Oryza sativa Os05g0244500 Os05g0244500 protein

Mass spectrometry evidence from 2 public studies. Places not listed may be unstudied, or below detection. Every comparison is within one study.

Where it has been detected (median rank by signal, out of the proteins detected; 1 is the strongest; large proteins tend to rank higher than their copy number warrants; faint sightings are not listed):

• shoot (Oryza sativa with Rhizoctonia solani) | #720 of 4300 (1 study)
• shoot | #800 of 4300 (1 study)
• seedling | #2700 of 4200 (1 study)